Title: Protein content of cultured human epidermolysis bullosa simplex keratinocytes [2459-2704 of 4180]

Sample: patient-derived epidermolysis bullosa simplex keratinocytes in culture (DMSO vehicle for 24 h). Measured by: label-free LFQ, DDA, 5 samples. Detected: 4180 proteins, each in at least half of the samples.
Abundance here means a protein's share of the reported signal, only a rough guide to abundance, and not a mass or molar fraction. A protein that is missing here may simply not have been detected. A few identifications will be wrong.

gene	protein id	name	abundance (ppm)	detected in
PPP4R3A	Q6IN85	Serine/threonine-protein phosphatase 4 regulatory subunit 3A	34	5/5
DHX38	Q92620	Pre-mRNA-splicing factor ATP-dependent RNA helicase PRP16	34	5/5
TFIP11	Q9UBB9	Tuftelin-interacting protein 11	33	5/5
AAMDC	Q9H7C9	Mth938 domain-containing protein	33	5/5
TBC1D23	Q9NUY8	TBC1 domain family member 23	33	5/5
MRPS18A	Q9NVS2	Large ribosomal subunit protein mL66	33	5/5
PARN	O95453	Poly(A)-specific ribonuclease PARN	33	5/5
LSM14A	Q8ND56	Protein LSM14 homolog A	33	5/5
NAA35	Q5VZE5	N-alpha-acetyltransferase 35, NatC auxiliary subunit	33	5/5
SDF2	Q99470	Stromal cell-derived factor 2	33	5/5
AAK1	Q2M2I8	AP2-associated protein kinase 1	33	5/5
SLC25A22	Q9H936	Mitochondrial glutamate carrier 1	33	5/5
LIPA	P38571	Lysosomal acid lipase/cholesteryl ester hydrolase	33	5/5
DYNLT3	P51808	Dynein light chain Tctex-type 3	33	5/5
NCK1	P16333	SH2/SH3 adapter protein NCK1	33	5/5
VPS45	Q9NRW7	Vacuolar protein sorting-associated protein 45	33	5/5
CD276	Q5ZPR3	CD276 antigen	33	5/5
PPP2R5E	Q16537	Serine/threonine-protein phosphatase 2A 56 kDa regulatory subunit epsilon isoform	33	5/5
PATL1	Q86TB9	Protein PAT1 homolog 1	33	5/5
SHTN1	A0MZ66	Shootin-1	33	5/5
EPS15L1	Q9UBC2	Epidermal growth factor receptor substrate 15-like 1	33	5/5
PPP1CC	P36873	Serine/threonine-protein phosphatase PP1-gamma catalytic subunit	33	5/5
LARP4	Q71RC2	La-related protein 4	33	5/5
RNASEH2B	Q5TBB1	Ribonuclease H2 subunit B	33	5/5
KIF2C	Q99661	Kinesin-like protein KIF2C	33	5/5
MRPS30	Q9NP92	Large ribosomal subunit protein mL65	33	5/5
ERMP1	Q7Z2K6	Endoplasmic reticulum metallopeptidase 1	33	5/5
SLC1A5	Q15758	Neutral amino acid transporter B(0)	33	5/5
BCAR3	O75815	Breast cancer anti-estrogen resistance protein 3	33	5/5
VPS26B	Q4G0F5	Vacuolar protein sorting-associated protein 26B	33	5/5
SUPV3L1	Q8IYB8	ATP-dependent RNA helicase SUPV3L1, mitochondrial	33	5/5
GNB4	Q9HAV0	Guanine nucleotide-binding protein subunit beta-4	33	5/5
PDIA5	Q14554	Protein disulfide-isomerase A5	32	5/5
FNBP1L	Q5T0N5	Formin-binding protein 1-like	32	5/5
ELMO3	Q96BJ8	Engulfment and cell motility protein 3	32	5/5
ELP3	Q9H9T3	Elongator complex protein 3	32	5/5
COMMD4	Q9H0A8	COMM domain-containing protein 4	32	5/5
PKN2	Q16513	Serine/threonine-protein kinase N2	32	5/5
FXR2	P51116	RNA-binding protein FXR2	32	5/5
DDX47	Q9H0S4	Probable ATP-dependent RNA helicase DDX47	32	5/5
OGFOD1	Q8N543	Prolyl 3-hydroxylase OGFOD1	32	5/5
CBS	P35520	Cystathionine beta-synthase	32	5/5
XRCC1	P18887	DNA repair protein XRCC1	32	5/5
FMR1	Q06787	Fragile X messenger ribonucleoprotein 1	32	5/5
NOP14	P78316	Nucleolar protein 14	32	5/5
MRPS18B	Q9Y676	Small ribosomal subunit protein mS40	32	5/5
H1-5	P16401	Histone H1.5	32	5/5
GAR1	Q9NY12	H/ACA ribonucleoprotein complex subunit 1	32	5/5
RBFOX2/RBFOX1	O43251	RNA binding protein fox-1 homolog 2	32	5/5
GCDH	Q92947	Glutaryl-CoA dehydrogenase, mitochondrial	32	5/5
FIP1L1	Q6UN15	Pre-mRNA 3'-end-processing factor FIP1	32	5/5
CD99	P14209	CD99 antigen	32	5/5
PPIL1	Q9Y3C6	Peptidyl-prolyl cis-trans isomerase-like 1	32	5/5
PROSER2	Q86WR7	Proline and serine-rich protein 2	32	5/5
PUDP	Q08623	Pseudouridine-5'-phosphatase	32	5/5
MRPL2	Q5T653	Large ribosomal subunit protein uL2m	32	5/5
WDR33	Q9C0J8	pre-mRNA 3' end processing protein WDR33	32	5/5
MRPL14	Q6P1L8	Large ribosomal subunit protein uL14m	32	5/5
DOCK5	Q9H7D0	Dedicator of cytokinesis protein 5	32	5/5
TGFBI	Q15582	Transforming growth factor-beta-induced protein ig-h3	32	5/5
HMGN4	O00479	High mobility group nucleosome-binding domain-containing protein 4	32	5/5
ASCC2	Q9H1I8	Activating signal cointegrator 1 complex subunit 2	32	5/5
CLPP	Q16740	ATP-dependent Clp protease proteolytic subunit, mitochondrial	32	5/5
WAPL	Q7Z5K2	Wings apart-like protein homolog	32	5/5
SLTM	Q9NWH9	SAFB-like transcription modulator	32	5/5
RCOR1	Q9UKL0	REST corepressor 1	32	5/5
ELAVL2/ELAVL4	Q12926	ELAV-like protein 2	32	5/5
CISD2	Q8N5K1	CDGSH iron-sulfur domain-containing protein 2	32	5/5
YME1L1	Q96TA2	ATP-dependent zinc metalloprotease YME1L1	31	5/5
RRP1	P56182	Ribosomal RNA processing protein 1 homolog A	31	5/5
ANKHD1	Q8IWZ3	Ankyrin repeat and KH domain-containing protein 1	31	5/5
GSK3A	P49840	Glycogen synthase kinase-3 alpha	31	5/5
DPM1	O60762	Dolichol-phosphate mannosyltransferase subunit 1	31	5/5
CKS2	P33552	Cyclin-dependent kinases regulatory subunit 2	31	5/5
PRPF38A	Q8NAV1	Pre-mRNA-splicing factor 38A	31	5/5
CHD1	O14646	Chromodomain-helicase-DNA-binding protein 1	31	5/5
PPIL3	Q9H2H8	Peptidyl-prolyl cis-trans isomerase-like 3	31	5/5
NIFK	Q9BYG3	MKI67 FHA domain-interacting nucleolar phosphoprotein	31	5/5
ATP6V0D1	P61421	V-type proton ATPase subunit d 1	31	5/5
MAD1L1	Q9Y6D9	Mitotic spindle assembly checkpoint protein MAD1	31	5/5
LUC7L	Q9NQ29	Putative RNA-binding protein Luc7-like 1	31	5/5
MAPK13	O15264	Mitogen-activated protein kinase 13	31	5/5
C11orf98	E9PRG8	Uncharacterized protein C11orf98	31	5/5
MAGED2	Q9UNF1	Melanoma-associated antigen D2	31	5/5
DHRS4	Q9BTZ2	Dehydrogenase/reductase SDR family member 4	31	5/5
PPP3R1	P63098	Calcineurin subunit B type 1	31	5/5
PAF1	Q8N7H5	RNA polymerase II-associated factor 1 homolog	31	5/5
SSU72	Q9NP77	RNA polymerase II subunit A C-terminal domain phosphatase SSU72	31	5/5
MRPL9	Q9BYD2	Large ribosomal subunit protein bL9m	31	5/5
FOSL1	P15407	Fos-related antigen 1	31	5/5
UBXN4	Q92575	UBX domain-containing protein 4	31	5/5
APOBEC3C	Q9NRW3	DNA dC->dU-editing enzyme APOBEC-3C	31	5/5
SMNDC1	O75940	Survival of motor neuron-related-splicing factor 30	31	5/5
DBR1	Q9UK59	Lariat debranching enzyme	30	5/5
COG2	Q14746	Conserved oligomeric Golgi complex subunit 2	30	5/5
ARL6IP5	O75915	PRA1 family protein 3	30	5/5
SNAP29	O95721	Synaptosomal-associated protein 29	30	5/5
NDUFS6	O75380	NADH dehydrogenase [ubiquinone] iron-sulfur protein 6, mitochondrial	30	5/5
UBE2R2	Q712K3	Ubiquitin-conjugating enzyme E2 R2	30	5/5
TSTD1	Q8NFU3	Thiosulfate:glutathione sulfurtransferase	30	5/5
ESF1	Q9H501	ESF1 homolog	30	5/5
SCO1	O75880	Protein SCO1 homolog, mitochondrial	30	5/5
LSM7	Q9UK45	U6 snRNA-associated Sm-like protein LSm7	30	5/5
NOB1	Q9ULX3	RNA-binding protein NOB1	30	5/5
EPN1	Q9Y6I3	Epsin-1	30	5/5
GLRX5	Q86SX6	Glutaredoxin-related protein 5, mitochondrial	30	5/5
CNBP	P62633	CCHC-type zinc finger nucleic acid binding protein	30	5/5
DR1	Q01658	Protein Dr1	30	5/5
LAS1L	Q9Y4W2	Ribosomal biogenesis protein LAS1L	30	5/5
FTO	Q9C0B1	Alpha-ketoglutarate-dependent dioxygenase FTO	30	5/5
MISP	Q8IVT2	Mitotic interactor and substrate of PLK1	30	5/5
PHAX	Q9H814	Phosphorylated adapter RNA export protein	30	5/5
MAN2A1	Q16706	Alpha-mannosidase 2	30	5/5
PFKFB2	O60825	6-phosphofructo-2-kinase/fructose-2,6-bisphosphatase 2	30	5/5
MAPK3	P27361	Mitogen-activated protein kinase 3	30	5/5
MCRS1	Q96EZ8	Microspherule protein 1	30	5/5
UBLCP1	Q8WVY7	Ubiquitin-like domain-containing CTD phosphatase 1	30	5/5
TPD52	P55327	Tumor protein D52	30	5/5
ARMC6	Q6NXE6	Armadillo repeat-containing protein 6	30	5/5
CMBL	Q96DG6	Carboxymethylenebutenolidase homolog	30	5/5
WIPF2	Q8TF74	WAS/WASL-interacting protein family member 2	30	5/5
UQCC1	Q9NVA1	Ubiquinol-cytochrome c reductase complex assembly factor 1	30	5/5
FASTKD2	Q9NYY8	FAST kinase domain-containing protein 2, mitochondrial	30	5/5
PQBP1	O60828	Polyglutamine-binding protein 1	30	5/5
VPS16	Q9H269	Vacuolar protein sorting-associated protein 16 homolog	30	5/5
YY1	P25490	Transcriptional repressor protein YY1	30	5/5
SRPK2	P78362	SRSF protein kinase 2	30	5/5
CNOT9	Q92600	CCR4-NOT transcription complex subunit 9	30	5/5
ATP5MF	P56134	ATP synthase F(0) complex subunit f, mitochondrial	30	5/5
RNMT	O43148	mRNA cap guanine-N(7) methyltransferase	30	5/5
POLR2D	O15514	DNA-directed RNA polymerase II subunit RPB4	30	5/5
NDUFB3	O43676	NADH dehydrogenase [ubiquinone] 1 beta subcomplex subunit 3	30	5/5
IFIH1	Q9BYX4	Interferon-induced helicase C domain-containing protein 1	29	5/5
GLUL	P15104	Glutamine synthetase	29	5/5
ZWILCH	Q9H900	Protein zwilch homolog	29	5/5
ZCCHC8	Q6NZY4	Zinc finger CCHC domain-containing protein 8	29	5/5
WASHC2A	Q641Q2	WASH complex subunit 2A	29	5/5
ISOC1	Q96CN7	Isochorismatase domain-containing protein 1	29	5/5
EXOSC5	Q9NQT4	Exosome complex component RRP46	29	5/5
CHP1	Q99653	Calcineurin B homologous protein 1	29	5/5
SHPK	Q9UHJ6	Sedoheptulokinase	29	5/5
CCDC50	Q8IVM0	Coiled-coil domain-containing protein 50	29	5/5
ERCC6L	Q2NKX8	DNA excision repair protein ERCC-6-like	29	5/5
SAFB2	Q14151	Scaffold attachment factor B2	29	5/5
NR2C2AP	Q86WQ0	Nuclear receptor 2C2-associated protein	29	5/5
PURA	Q00577	Transcriptional activator protein Pur-alpha	29	5/5
PLP2	Q04941	Proteolipid protein 2	29	5/5
PSMB9	P28065	Proteasome subunit beta type-9	29	5/5
ILVBL	A1L0T0	2-hydroxyacyl-CoA lyase 2	29	5/5
IVNS1ABP	Q9Y6Y0	Influenza virus NS1A-binding protein	29	5/5
CHMP1B	Q7LBR1	Charged multivesicular body protein 1b	29	5/5
MAK16	Q9BXY0	Protein MAK16 homolog	29	5/5
NDUFS5	O43920	NADH dehydrogenase [ubiquinone] iron-sulfur protein 5	29	5/5
MOCS2	O96007	Molybdopterin synthase catalytic subunit	29	5/5
VPS52	Q8N1B4	Vacuolar protein sorting-associated protein 52 homolog	29	5/5
POLE3	Q9NRF9	DNA polymerase epsilon subunit 3	29	5/5
PLS1	Q14651	Plastin-1	29	5/5
SDHC	Q99643	Succinate dehydrogenase cytochrome b560 subunit, mitochondrial	29	5/5
PPL	O60437	Periplakin	29	5/5
NUDT9	Q9BW91	ADP-ribose pyrophosphatase, mitochondrial	29	5/5
TIMM10	P62072	Mitochondrial import inner membrane translocase subunit Tim10	29	5/5
HEXIM1	O94992	Protein HEXIM1	29	5/5
RBM3	P98179	RNA-binding protein 3	29	5/5
ATP6V1G1	O75348	V-type proton ATPase subunit G 1	29	5/5
ATP13A1	Q9HD20	Endoplasmic reticulum transmembrane helix translocase	29	5/5
ATP5MK	Q96IX5	ATP synthase F(0) complex subunit k, mitochondrial	29	3/5
CWF19L1	Q69YN2	CWF19-like protein 1	29	5/5
COG3	Q96JB2	Conserved oligomeric Golgi complex subunit 3	29	5/5
MRPL24	Q96A35	Large ribosomal subunit protein uL24m	29	5/5
FADD	Q13158	FAS-associated death domain protein	29	5/5
KLC2	Q9H0B6	Kinesin light chain 2	29	5/5
GCLM	P48507	Glutamate--cysteine ligase regulatory subunit	29	5/5
CCDC25	Q86WR0	Coiled-coil domain-containing protein 25	28	5/5
MAP3K20	Q9NYL2	Mitogen-activated protein kinase kinase kinase 20	28	5/5
NENF	Q9UMX5	Neudesin	28	5/5
MRPL22	Q9NWU5	Large ribosomal subunit protein uL22m	28	5/5
COPS7B	Q9H9Q2	COP9 signalosome complex subunit 7b	28	5/5
RAD51	Q06609	DNA repair protein RAD51 homolog 1	28	5/5
OSGEP	Q9NPF4	tRNA N6-adenosine threonylcarbamoyltransferase	28	5/5
SMARCE1	Q969G3	SWI/SNF-related matrix-associated actin-dependent regulator of chromatin subfamily E member 1	28	5/5
NOL3	O60936	Nucleolar protein 3	28	5/5
SSR1	P43307	Translocon-associated protein subunit alpha	28	5/5
MRPL50	Q8N5N7	Large ribosomal subunit protein mL50	28	5/5
EXOSC1	Q9Y3B2	Exosome complex component CSL4	28	5/5
RABEP1	Q15276	Rab GTPase-binding effector protein 1	28	5/5
NELFB	Q8WX92	Negative elongation factor B	28	5/5
YTHDC1	Q96MU7	YTH domain-containing protein 1	28	5/5
EXOSC8	Q96B26	Exosome complex component RRP43	28	5/5
GAK	O14976	Cyclin-G-associated kinase	28	5/5
TIMM8A	O60220	Mitochondrial import inner membrane translocase subunit Tim8 A	28	5/5
CERS2	Q96G23	Ceramide synthase 2	28	5/5
IMUP	Q9GZP8	Immortalization up-regulated protein	28	5/5
SEC61B	P60468	Protein transport protein Sec61 subunit beta	28	5/5
PRKD2	Q9BZL6	Serine/threonine-protein kinase D2	28	5/5
SEC24A	O95486	Protein transport protein Sec24A	28	5/5
ATXN2	Q99700	Ataxin-2	28	5/5
VRK1	Q99986	Serine/threonine-protein kinase VRK1	28	5/5
RTN3	O95197	Reticulon-3	28	5/5
BCS1L	Q9Y276	Mitochondrial chaperone BCS1	28	5/5
AAR2	Q9Y312	Protein AAR2 homolog	28	5/5
CHCHD6	Q9BRQ6	MICOS complex subunit MIC25	28	5/5
ARIH1	Q9Y4X5	E3 ubiquitin-protein ligase ARIH1	28	5/5
RSF1	Q96T23	Remodeling and spacing factor 1	28	5/5
HSBP1	O75506	Heat shock factor-binding protein 1	28	5/5
TMEM33	P57088	Transmembrane protein 33	28	5/5
TAP2	Q03519	Antigen peptide transporter 2	28	5/5
CNOT2	Q9NZN8	CCR4-NOT transcription complex subunit 2	28	5/5
VPS25	Q9BRG1	Vacuolar protein-sorting-associated protein 25	28	5/5
PDP1	Q9P0J1	[Pyruvate dehydrogenase [acetyl-transferring]]-phosphatase 1, mitochondrial	28	5/5
DPH5	Q9H2P9	Diphthine methyl ester synthase	28	5/5
ALDH3A2	P51648	Aldehyde dehydrogenase family 3 member A2	28	5/5
CCDC86	Q9H6F5	Coiled-coil domain-containing protein 86	27	5/5
TANC2	Q9HCD6	Protein TANC2	27	5/5
REPS1	Q96D71	RalBP1-associated Eps domain-containing protein 1	27	5/5
NLE1	Q9NVX2	Notchless protein homolog 1	27	5/5
PDCL3	Q9H2J4	Phosducin-like protein 3	27	5/5
NCOR2	Q9Y618	Nuclear receptor corepressor 2	27	5/5
SDC4	P31431	Syndecan-4	27	5/5
LRRC8A	Q8IWT6	Volume-regulated anion channel subunit LRRC8A	27	5/5
PLBD2	Q8NHP8	Putative phospholipase B-like 2	27	5/5
GMPPA	Q96IJ6	Mannose-1-phosphate guanylyltransferase regulatory subunit alpha	27	5/5
TRA2A	Q13595	Transformer-2 protein homolog alpha	27	5/5
ALDH4A1	P30038	Delta-1-pyrroline-5-carboxylate dehydrogenase, mitochondrial	27	5/5
MFAP1	P55081	Microfibrillar-associated protein 1	27	5/5
ADPRS	Q9NX46	ADP-ribosylhydrolase ARH3	27	5/5
ARHGEF5	Q12774	Rho guanine nucleotide exchange factor 5	27	5/5
MICAL3	Q7RTP6	[F-actin]-monooxygenase MICAL3	27	5/5
TRMT5	Q32P41	tRNA (guanine(37)-N(1))-methyltransferase	27	5/5
UQCC2	Q9BRT2	Ubiquinol-cytochrome c reductase complex assembly factor 2	27	5/5
STX4	Q12846	Syntaxin-4	27	5/5
NAV1	Q8NEY1	Neuron navigator 1	27	5/5
COA3	Q9Y2R0	Cytochrome c oxidase assembly factor 3 homolog, mitochondrial	27	5/5
NUDT1	P36639	Oxidized purine nucleoside triphosphate hydrolase	27	5/5
RPL26L1	Q9UNX3	Ribosomal protein uL24-like	27	5/5
PRIM2	P49643	DNA primase large subunit	27	5/5
MAP1S	Q66K74	Microtubule-associated protein 1S	27	5/5
P3H2	Q8IVL5	Prolyl 3-hydroxylase 2	27	5/5
C9orf78	Q9NZ63	Splicing factor C9orf78	27	5/5
DAB2IP	Q5VWQ8	Disabled homolog 2-interacting protein	27	5/5
RRP9	O43818	U3 small nucleolar RNA-interacting protein 2	27	5/5
ASAP2	O43150	Arf-GAP with SH3 domain, ANK repeat and PH domain-containing protein 2	27	5/5
OXA1L	Q15070	Mitochondrial inner membrane protein OXA1L	27	5/5
QTRT2	Q9H974	Queuine tRNA-ribosyltransferase accessory subunit 2	27	5/5
IL1B	P01584	Interleukin-1 beta	27	5/5
JMJD6	Q6NYC1	Bifunctional arginine demethylase and lysyl-hydroxylase JMJD6	27	5/5
CWC15	Q9P013	Spliceosome-associated protein CWC15 homolog	27	5/5